# LOC100286245 3-isopropylmalate dehydratase small subunit 2, Zea mays

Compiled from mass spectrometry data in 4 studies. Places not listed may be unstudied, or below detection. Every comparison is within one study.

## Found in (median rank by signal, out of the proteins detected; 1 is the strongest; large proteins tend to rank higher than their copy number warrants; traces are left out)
• leaf	#660 of 1400 (2 studies, 580 to 750)
• root	#730 of 1200 (3 studies, 290 to 1200)

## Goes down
• low nitrogen (10% N) vs high nitrogen (100% N) — leaves of popcorn inbred line P2 (high nitrogen use efficiency) at V6 stage — 3.5x (n=3)